# A0A3Q2U901 (XRCC1_N domain-containing protein) in Gallus gallus

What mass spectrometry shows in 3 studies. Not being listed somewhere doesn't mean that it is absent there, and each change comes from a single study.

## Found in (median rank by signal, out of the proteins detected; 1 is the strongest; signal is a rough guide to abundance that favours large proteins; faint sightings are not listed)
• midbrain | #2300 of 5800 (1 study)
• chondrogenic micromass culture | #2500 of 5900 (1 study)
• bursa of Fabricius (Gallus gallus with Reticuloendotheliosis virus) | #2800 of 5600 (1 study)

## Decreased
• chondrogenic micromass cultures from chicken embryonic limb bud chondroprogenitor cells | day 15 vs day 1 of chondrogenic culture | 3-fold (n=3)
• chondrogenic micromass cultures from chicken embryonic limb bud chondroprogenitor cells | day 6 vs day 1 of chondrogenic culture | 1.8-fold (n=3)